# Proteome of T-cell immunological synaptosomes from mouse CD4+ T-cell blasts [1-255 of 3315]

T-cell immunological synaptosomes are membrane vesicles shed from the contact zone (immune synapse) between an activated T cell and a stimulating surface. Here, mouse CD4+ T-cell blasts were stimulated for three hours with Sepharose beads coated with anti-CD3/CD28 antibodies, and the released vesicles were collected by differential centrifugation and ultracentrifugation.

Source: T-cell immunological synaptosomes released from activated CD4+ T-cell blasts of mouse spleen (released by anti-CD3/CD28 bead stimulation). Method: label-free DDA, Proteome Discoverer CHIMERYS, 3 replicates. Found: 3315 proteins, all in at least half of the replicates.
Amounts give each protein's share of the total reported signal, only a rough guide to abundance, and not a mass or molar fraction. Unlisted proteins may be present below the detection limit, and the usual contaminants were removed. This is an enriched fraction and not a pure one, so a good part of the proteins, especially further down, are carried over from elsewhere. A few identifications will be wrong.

| symbol | name | abundance (%) |
| --- | --- | --- |
| Actb | Actin, cytoplasmic 1 | 15 |
| Msn | Moesin | 5 |
| Flna | Filamin-A | 2.9 |
| Cfl1 | Cofilin-1 | 2.6 |
| Ptprc | Receptor-type tyrosine-protein phosphatase C | 1.8 |
| Coro1a | Coronin-1A | 1.7 |
| Thy1 | Thy-1 membrane glycoprotein | 1.1 |
| Atp1a1 | Sodium/potassium-transporting ATPase subunit alpha-1 | 1.1 |
| Ezr | Ezrin | 1 |
| Myo1g | Unconventional myosin-Ig | 0.97 |
| Anxa6 | Annexin A6 | 0.96 |
| Clic1 | Chloride intracellular channel protein 1 | 0.86 |
| Itgal | Integrin alpha-L | 0.84 |
| Lcp1 | Plastin-2 | 0.78 |
| Gnai2 | Guanine nucleotide-binding protein G(i) subunit alpha-2 | 0.74 |
| Eef1a1 | Elongation factor 1-alpha 1 | 0.73 |
| Cltc | Clathrin heavy chain 1 | 0.67 |
| Erap1 | Endoplasmic reticulum aminopeptidase 1 | 0.66 |
| Actn4 | Alpha-actinin-4 | 0.66 |
| Hspa8 | Heat shock cognate 71 kDa protein | 0.65 |
| Itgb2 | Integrin beta-2 | 0.63 |
| Cd5 | T-cell surface glycoprotein CD5 | 0.6 |
| Aldoa | Fructose-bisphosphate aldolase A | 0.59 |
| Actr3 | Actin-related protein 3 | 0.59 |
| Wdr1 | WD repeat-containing protein 1 | 0.56 |
| Vim | Vimentin | 0.55 |
| Pkm | Pyruvate kinase PKM | 0.55 |
| H2-K1 | H-2 class I histocompatibility antigen, K-B alpha chain | 0.54 |
| Nherf1 | Na(+)/H(+) exchange regulatory cofactor NHE-RF1 | 0.53 |
| Arpc2 | Actin-related protein 2/3 complex subunit 2 | 0.51 |
| Gnb2 | Guanine nucleotide-binding protein G(I)/G(S)/G(T) subunit beta-2 | 0.51 |
| Eno1 | Alpha-enolase | 0.44 |
| Iqgap1 | Ras GTPase-activating-like protein IQGAP1 | 0.44 |
| Eef2 | Elongation factor 2 | 0.44 |
| Spn | Leukosialin | 0.43 |
| H2-D1 | H-2 class I histocompatibility antigen, D-B alpha chain | 0.42 |
| Ywhae | 14-3-3 protein epsilon | 0.42 |
| Hsp90ab1 | Heat shock protein HSP 90-beta | 0.41 |
| Sh3gl1 | Endophilin-A2 | 0.37 |
| Gapdh | Glyceraldehyde-3-phosphate dehydrogenase | 0.37 |
| Actr2 | Actin-related protein 2 | 0.37 |
| Rdx | Radixin | 0.37 |
| Gna13 | Guanine nucleotide-binding protein subunit alpha-13 | 0.37 |
| Tfrc | Transferrin receptor protein 1 | 0.37 |
| Rap1b | Ras-related protein Rap-1b | 0.36 |
| Eif3a | Eukaryotic translation initiation factor 3 subunit A | 0.36 |
| Ldha | L-lactate dehydrogenase A chain | 0.35 |
| Myh9 | Myosin-9 | 0.35 |
| Slc3a2 | Amino acid transporter heavy chain SLC3A2 | 0.33 |
| Pgk1 | Phosphoglycerate kinase 1 | 0.31 |
| Ppia | Peptidyl-prolyl cis-trans isomerase A | 0.3 |
| Pfn1 | Profilin-1 | 0.3 |
| Ywhaz | 14-3-3 protein zeta/delta | 0.3 |
| Arpc4 | Actin-related protein 2/3 complex subunit 4 | 0.3 |
| Arpc1b | Actin-related protein 2/3 complex subunit 1B | 0.29 |
| Cab39 | Calcium-binding protein 39 | 0.29 |
| Slc44a2 | Choline transporter-like protein 2 | 0.27 |
| Tln1 | Talin-1 | 0.27 |
| Cyfip2 | Cytoplasmic FMR1-interacting protein 2 | 0.27 |
| Clic4 | Chloride intracellular channel protein 4 | 0.26 |
| Gpd2 | Glycerol-3-phosphate dehydrogenase, mitochondrial | 0.26 |
| Rab10 | Ras-related protein Rab-10 | 0.26 |
| Pak2 | Serine/threonine-protein kinase PAK 2 | 0.26 |
| Cd2 | T-cell surface antigen CD2 | 0.26 |
| Cd4 | T-cell surface glycoprotein CD4 | 0.25 |
| Capzb | F-actin-capping protein subunit beta | 0.25 |
| Pdcd6ip | Programmed cell death 6-interacting protein | 0.23 |
| Fermt3 | Fermitin family homolog 3 | 0.22 |
| Cdc42 | Cell division control protein 42 homolog | 0.22 |
| Thoc1 | THO complex subunit 1 | 0.21 |
| Nckap1l | Nck-associated protein 1-like | 0.21 |
| H3c1 | Histone H3.1 | 0.21 |
| Arpc3 | Actin-related protein 2/3 complex subunit 3 | 0.2 |
| Tubb5 | Tubulin beta-5 chain | 0.2 |
| Nme1 | Nucleoside diphosphate kinase A | 0.2 |
| Stk10 | Serine/threonine-protein kinase 10 | 0.2 |
| Hcls1 | Hematopoietic lineage cell-specific protein | 0.2 |
| Glipr2 | Golgi-associated plant pathogenesis-related protein 1 | 0.2 |
| Cotl1 | Coactosin-like protein | 0.2 |
| Anxa2 | Annexin A2 | 0.19 |
| Fyn | Tyrosine-protein kinase Fyn | 0.19 |
| Tuba1c | Tubulin alpha-1C chain | 0.19 |
| Rras2 | Ras-related protein R-Ras2 | 0.19 |
| Sbf1 | Myotubularin-related protein 5 | 0.19 |
| Cap1 | Adenylyl cyclase-associated protein 1 | 0.19 |
| Emb | Embigin | 0.19 |
| Cd48 | CD48 antigen | 0.18 |
| Lck | Proto-oncogene tyrosine-protein kinase LCK | 0.18 |
| Dock8 | Dedicator of cytokinesis protein 8 | 0.18 |
| Dbnl | Drebrin-like protein | 0.18 |
| Nme2 | Nucleoside diphosphate kinase B | 0.17 |
| Cnp | 2',3'-cyclic-nucleotide 3'-phosphodiesterase | 0.17 |
| Mtmr1 | Phosphatidylinositol-3-phosphate phosphatase MTMR1 | 0.17 |
| Rac2 | Ras-related C3 botulinum toxin substrate 2 | 0.17 |
| Hist1h2af | Histone H2A type 1-F | 0.17 |
| Rps10 | Small ribosomal subunit protein eS10 | 0.17 |
| Rab8a | Ras-related protein Rab-8A | 0.16 |
| Cd82 | CD82 antigen | 0.16 |
| Iqgap2 | Ras GTPase-activating-like protein IQGAP2 | 0.16 |
| Rac1 | Ras-related C3 botulinum toxin substrate 1 | 0.16 |
| Cd247 | T-cell surface glycoprotein CD3 zeta chain | 0.16 |
| Rtn3 | Reticulon-3 | 0.16 |
| Fmnl1 | Formin-like protein 1 | 0.16 |
| Dock10 | Dedicator of cytokinesis protein 10 | 0.15 |
| Itgb1 | Integrin beta-1 | 0.15 |
| Arpc5 | Actin-related protein 2/3 complex subunit 5 | 0.15 |
| Arf1 | ADP-ribosylation factor 1 | 0.15 |
| Cr1l | Complement component receptor 1-like protein | 0.15 |
| Slc16a1 | Monocarboxylate transporter 1 | 0.15 |
| Icam2 | Intercellular adhesion molecule 2 | 0.15 |
| Atp1b3 | Sodium/potassium-transporting ATPase subunit beta-3 | 0.15 |
| Ly9 | T-lymphocyte surface antigen Ly-9 | 0.15 |
| Gnas | Guanine nucleotide-binding protein G(s) subunit alpha isoforms XLas | 0.14 |
| Dock2 | Dedicator of cytokinesis protein 2 | 0.14 |
| Coro1c | Coronin-1C | 0.14 |
| Tagln2 | Transgelin-2 | 0.14 |
| Bsg | Basigin | 0.14 |
| Rasal3 | RAS protein activator like-3 | 0.13 |
| Dpp4 | Dipeptidyl peptidase 4 | 0.13 |
| Ehd1 | EH domain-containing protein 1 | 0.13 |
| Rhog | Rho-related GTP-binding protein RhoG | 0.13 |
| Rpl32 | Large ribosomal subunit protein eL32 | 0.13 |
| Rps7 | Small ribosomal subunit protein eS7 | 0.13 |
| Ptprcap | Protein tyrosine phosphatase receptor type C-associated protein | 0.13 |
| Tpm3 | Tropomyosin alpha-3 chain | 0.13 |
| Il2ra | Interleukin-2 receptor subunit alpha | 0.13 |
| Nub1 | NEDD8 ultimate buster 1 | 0.13 |
| Arhgdib | Rho GDP-dissociation inhibitor 2 | 0.13 |
| P01851 | T-cell receptor beta-2 chain C region | 0.13 |
| Rps27a | Ubiquitin-ribosomal protein eS31 fusion protein | 0.12 |
| Cd3d | T-cell surface glycoprotein CD3 delta chain | 0.12 |
| Niban1 | Protein Niban 1 | 0.12 |
| Acsl4 | Long-chain-fatty-acid--CoA ligase 4 | 0.12 |
| Slc1a5 | Neutral amino acid transporter B(0) | 0.12 |
| Cd3g | T-cell surface glycoprotein CD3 gamma chain | 0.12 |
| Cd3e | T-cell surface glycoprotein CD3 epsilon chain | 0.12 |
| Adam10 | Disintegrin and metalloproteinase domain-containing protein 10 | 0.12 |
| H2-Q8 | H-2 class I histocompatibility antigen, Q8 alpha chain | 0.12 |
| Gdi2 | Rab GDP dissociation inhibitor beta | 0.11 |
| Fasn | Fatty acid synthase | 0.11 |
| Slc16a3 | Monocarboxylate transporter 4 | 0.11 |
| Twf2 | Twinfilin-2 | 0.11 |
| Cd44 | CD44 antigen | 0.11 |
| Atp2b1 | Plasma membrane calcium-transporting ATPase 1 | 0.11 |
| Rhoa | Transforming protein RhoA | 0.11 |
| Rasa3 | Ras GTPase-activating protein 3 | 0.11 |
| Pi4ka | Phosphatidylinositol 4-kinase alpha | 0.11 |
| Ubash3a | Ubiquitin-associated and SH3 domain-containing protein A | 0.11 |
| Gnai3 | Guanine nucleotide-binding protein G(i) subunit alpha-3 | 0.11 |
| Slc7a5 | Large neutral amino acids transporter small subunit 1 | 0.1 |
| Cd47 | Leukocyte surface antigen CD47 | 0.1 |
| Coro7 | Coronin-7 | 0.1 |
| Prdx1 | Peroxiredoxin-1 | 0.099 |
| H4c1 | Histone H4 | 0.099 |
| Lsp1 | Lymphocyte-specific protein 1 | 0.098 |
| Chmp1b1 | Charged multivesicular body protein 1B1 | 0.097 |
| P10404 | MLV-related proviral Env polyprotein | 0.097 |
| Ehd4 | EH domain-containing protein 4 | 0.096 |
| Cd28 | T-cell-specific surface glycoprotein CD28 | 0.096 |
| Ppp1cc | Serine/threonine-protein phosphatase PP1-gamma catalytic subunit | 0.096 |
| H2bc9 | Histone H2B type 1-H | 0.094 |
| Itga6 | Integrin alpha-6 | 0.094 |
| Tnfrsf18 | Tumor necrosis factor receptor superfamily member 18 | 0.094 |
| Arf6 | ADP-ribosylation factor 6 | 0.094 |
| Gpi | Glucose-6-phosphate isomerase | 0.092 |
| Cd53 | Leukocyte surface antigen CD53 | 0.09 |
| Epb41l2 | Band 4.1-like protein 2 | 0.088 |
| Rab11b | Ras-related protein Rab-11B | 0.088 |
| Tpi1 | Triosephosphate isomerase | 0.088 |
| Cd6 | T-cell differentiation antigen CD6 | 0.088 |
| Itgav | Integrin alpha-V | 0.087 |
| Hsp90aa1 | Heat shock protein HSP 90-alpha | 0.087 |
| Eif4a1 | Eukaryotic initiation factor 4A-I | 0.083 |
| Capza2 | F-actin-capping protein subunit alpha-2 | 0.082 |
| Gimap4 | GTPase IMAP family member 4 | 0.082 |
| Rab35 | Ras-related protein Rab-35 | 0.082 |
| Ywhah | 14-3-3 protein eta | 0.082 |
| Cct3 | T-complex protein 1 subunit gamma | 0.081 |
| Rpl7 | Large ribosomal subunit protein uL30 | 0.08 |
| Elmo1 | Engulfment and cell motility protein 1 | 0.079 |
| Fyb1 | FYN-binding protein 1 | 0.077 |
| Phgdh | D-3-phosphoglycerate dehydrogenase | 0.077 |
| Sit1 | Signaling threshold-regulating transmembrane adapter 1 | 0.077 |
| Slc29a1 | Equilibrative nucleoside transporter 1 | 0.076 |
| Rab14 | Ras-related protein Rab-14 | 0.075 |
| Arhgdia | Rho GDP-dissociation inhibitor 1 | 0.074 |
| Gusb | Beta-glucuronidase | 0.074 |
| Actbl2 | Beta-actin-like protein 2 | 0.074 |
| Dip2b | Disco-interacting protein 2 homolog B | 0.073 |
| Rps9 | Small ribosomal subunit protein uS4 | 0.073 |
| Cyrib | CYFIP-related Rac1 interactor B | 0.072 |
| Uba1 | Ubiquitin-like modifier-activating enzyme 1 | 0.072 |
| Mdh1 | Malate dehydrogenase, cytoplasmic | 0.072 |
| Efr3a | Protein EFR3 homolog A | 0.072 |
| Rasgrp2 | RAS guanyl-releasing protein 2 | 0.071 |
| Rab7a | Ras-related protein Rab-7a | 0.07 |
| Cnn2 | Calponin-2 | 0.069 |
| Arhgef1 | Rho guanine nucleotide exchange factor 1 | 0.069 |
| Pgam1 | Phosphoglycerate mutase 1 | 0.068 |
| Plcl2 | Inactive phospholipase C-like protein 2 | 0.068 |
| Slc25a5 | ADP/ATP translocase 2 | 0.067 |
| Gnb1 | Guanine nucleotide-binding protein G(I)/G(S)/G(T) subunit beta-1 | 0.067 |
| Dock11 | Dedicator of cytokinesis protein 11 | 0.067 |
| Rps2 | Small ribosomal subunit protein uS5 | 0.067 |
| Igf2bp3 | Insulin-like growth factor 2 mRNA-binding protein 3 | 0.067 |
| Eef1g | Elongation factor 1-gamma | 0.066 |
| Rpl7a | Large ribosomal subunit protein eL8 | 0.066 |
| Rab5c | Ras-related protein Rab-5C | 0.065 |
| Rap2c | Ras-related protein Rap-2c | 0.065 |
| Tbc1d10c | Carabin | 0.063 |
| Eif5a | Eukaryotic translation initiation factor 5A-1 | 0.063 |
| Jak1 | Tyrosine-protein kinase JAK1 | 0.061 |
| Slc38a1 | Sodium-coupled neutral amino acid symporter 1 | 0.061 |
| Prdx2 | Peroxiredoxin-2 | 0.06 |
| Ran | GTP-binding nuclear protein Ran | 0.06 |
| Rbmxl1 | RNA binding motif protein, X-linked-like-1 | 0.06 |
| Plp2 | Proteolipid protein 2 | 0.06 |
| Grk6 | G protein-coupled receptor kinase 6 | 0.06 |
| Tkt | Transketolase | 0.06 |
| Adgre5 | Adhesion G protein-coupled receptor E5 | 0.059 |
| Ywhab | 14-3-3 protein beta/alpha | 0.059 |
| Prpf4 | U4/U6 small nuclear ribonucleoprotein Prp4 | 0.059 |
| Myl6 | Myosin light polypeptide 6 | 0.058 |
| Cct8 | T-complex protein 1 subunit theta | 0.058 |
| Itga4 | Integrin alpha-4 | 0.058 |
| Anxa11 | Annexin A11 | 0.058 |
| Csk | Tyrosine-protein kinase CSK | 0.057 |
| Ptpn6 | Tyrosine-protein phosphatase non-receptor type 6 | 0.057 |
| Ppp2r1a | Serine/threonine-protein phosphatase 2A 65 kDa regulatory subunit A alpha isoform | 0.057 |
| Commd3 | COMM domain-containing protein 3 | 0.057 |
| Ppp1ca | Serine/threonine-protein phosphatase PP1-alpha catalytic subunit | 0.056 |
| Rpl6 | Large ribosomal subunit protein eL6 | 0.056 |
| Ass1 | Argininosuccinate synthase | 0.056 |
| Capza1 | F-actin-capping protein subunit alpha-1 | 0.056 |
| Zap70 | Tyrosine-protein kinase ZAP-70 | 0.056 |
| Atic | Bifunctional purine biosynthesis protein ATIC | 0.056 |
| Stk26 | Serine/threonine-protein kinase 26 | 0.055 |
| Sf1 | Splicing factor 1 | 0.055 |
| Sdcbp | Syntenin-1 | 0.054 |
| Rpl8 | Large ribosomal subunit protein uL2 | 0.053 |
| Lgals1 | Galectin-1 | 0.052 |
| Lasp1 | LIM and SH3 domain protein 1 | 0.052 |
| Rps3 | Small ribosomal subunit protein uS3 | 0.052 |
| Rab8b | Ras-related protein Rab-8B | 0.051 |
| Itgb3 | Integrin beta-3 | 0.051 |
| Rap1a | Ras-related protein Rap-1A | 0.051 |
| Rps4x | Small ribosomal subunit protein eS4 | 0.05 |
| Ywhaq | 14-3-3 protein theta | 0.05 |
| Pdcd10 | Programmed cell death protein 10 | 0.05 |
| Sptan1 | Spectrin alpha chain, non-erythrocytic 1 | 0.049 |
| Hprt1 | Hypoxanthine-guanine phosphoribosyltransferase | 0.049 |
| Pdia3 | Protein disulfide-isomerase A3 | 0.048 |
| Kcnab2 | Voltage-gated potassium channel subunit beta-2 | 0.048 |
| Dpysl2 | Dihydropyrimidinase-related protein 2 | 0.048 |
| Srgap2 | SLIT-ROBO Rho GTPase-activating protein 2 | 0.048 |

Actin and actin-binding proteins (moesin, filamin-A, cofilin-1, ezrin) lead the list, together with surface molecules such as CD45 (Ptprc), Thy-1, CD5, the LFA-1 integrin chains Itgal and Itgb2, and MHC class I heavy chains. This combination fits vesicles that bud from an actin-rich plasma membrane region.